## EGM_04595 (Rho-related GTP-binding protein RhoB), Macaca fascicularis

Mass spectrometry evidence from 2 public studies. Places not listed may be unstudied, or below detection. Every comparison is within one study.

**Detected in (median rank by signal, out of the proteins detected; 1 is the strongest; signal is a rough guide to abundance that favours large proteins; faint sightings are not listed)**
cerebral cortex | rank 700 of 5300 (1 study)
spinal cord | rank 830 of 5200 (1 study)
liver | rank 2200 of 4300 (1 study)